AMP-dependent synthetase and ligase (ZMO0704) in Zymomonas mobilis

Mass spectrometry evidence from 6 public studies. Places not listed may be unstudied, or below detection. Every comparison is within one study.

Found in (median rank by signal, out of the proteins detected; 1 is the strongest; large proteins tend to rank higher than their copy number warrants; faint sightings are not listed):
- cultured cells: rank 220 of 1500 (6 studies, 150 to 340)

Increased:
- extracellular fraction (culture supernatant) of Zymomonas mobilis ZM4 expressing Caulobacter crescentus glycosyl hydrolase GH3 | sucrose-adapted growth vs glucose growth | 1.5× (n=3)

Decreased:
- cell pellets of Zymomonas mobilis ZM4 expressing Caulobacter crescentus glycosyl hydrolase GH3 | cellobiose-adapted growth vs glucose growth | 1.8× (n=3)